Canis lupus TJP1 – Tight junction protein 1

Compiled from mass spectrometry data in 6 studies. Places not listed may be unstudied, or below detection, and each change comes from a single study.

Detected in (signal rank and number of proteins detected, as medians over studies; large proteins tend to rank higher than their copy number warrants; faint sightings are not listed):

endothelial colony-forming cells [#660 of 7200 (1 study)]
mammary tumor [#680 of 2000 (1 study)]
MDCK cells (Canis lupus familiaris with Influenza A virus) [#730 of 1300 (1 study)]
SI-6 cells (Canis lupus familiaris with Influenza A virus) [#780 of 1300 (1 study)]

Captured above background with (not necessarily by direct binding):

BirA*-Afadin fusions vs BirA* alone, in streptavidin pull-downs of biotinylated proteins from MDCK T23 cells: 990x (n=2)
claudin 10b pull-down vs GFP alone, in anti-GFP pull-downs from MDCK-C7 cells expressing tagged human claudins or GFP: 2.6x (n=4)
claudin 16 pull-down vs GFP alone, in anti-GFP pull-downs from MDCK-C7 cells expressing tagged human claudins or GFP: 8.7x (n=3)
Pals1-APEX2-EGFP with H2O2 (0 min) vs no-peroxide control, in streptavidin pull-downs of APEX2 proximity-labelled proteins from MDCK-II cells: 38x (n=3)